Trafficking protein particle complex subunit 6B (Trappc6b), Rattus norvegicus

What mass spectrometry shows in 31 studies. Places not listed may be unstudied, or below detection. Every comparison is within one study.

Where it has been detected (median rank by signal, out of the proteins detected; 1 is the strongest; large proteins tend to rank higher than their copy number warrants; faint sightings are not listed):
heart left ventricle; rank 850 of 3300 (2 studies, 340 to 1400)
glomerulus; rank 1700 of 6200 (1 study)
frontal cortex; rank 2000 of 5800 (2 studies, 1600 to 2400)
neurointermediate lobe of pituitary; rank 2400 of 7800 (1 study)
brain; rank 2200 of 6100 (2 studies, 850 to 3600)
kidney tubules; rank 2300 of 5900 (1 study)
heart; rank 2300 of 5500 (4 studies, 1200 to 2700)
cerebral cortex; rank 1900 of 3900 (1 study)
cultured neuronal cells; rank 2500 of 6300 (1 study)
left atrium; rank 2500 of 5600 (1 study)
right atrium; rank 2600 of 5700 (1 study)
right ventricle; rank 2500 of 5300 (1 study)
left ventricle; rank 2600 of 5400 (1 study)
hippocampus; rank 2600 of 5200 (6 studies, 2100 to 2800)
medial amygdala; rank 2500 of 4500 (1 study)
PC12 cells; rank 2600 of 3900 (1 study)
NR8383 cells; rank 3400 of 6000 (1 study)
spermatids; rank 2800 of 4200 (1 study)
spermatocytes; rank 3000 of 4300 (1 study)
INS-1E cells; rank 4600 of 10000 (1 study)
bone marrow mesenchymal stromal cells; rank 4700 of 7300 (1 study)

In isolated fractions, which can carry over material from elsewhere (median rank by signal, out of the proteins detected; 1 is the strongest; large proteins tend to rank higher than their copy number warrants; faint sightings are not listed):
brain, synaptic vesicles; rank 250 of 2300 (2 studies, 200 to 310)
frontal cortex, synaptosomes; rank 1700 of 6700 (1 study)

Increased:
3 days of differentiation vs undifferentiated myoblasts, in membrane-enriched fraction of rat L6 myoblast cell line differentiated into myotubes: 1.5× (n=3)
7-day myotubes vs undifferentiated myoblasts, in membrane-enriched fraction of rat L6 myoblast cell line differentiated into myotubes: 1.9× (n=3)

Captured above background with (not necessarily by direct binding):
AKAP2 immunoprecipitation vs control IgG, in anti-AKAP2 immunoprecipitations from primary rat cardiac fibroblasts: quantified only in AKAP2 IP (n=3)

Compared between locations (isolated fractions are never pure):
synaptic vesicle fraction vs synaptosome fraction, in Rattus norvegicus brain: 15× higher (n=3)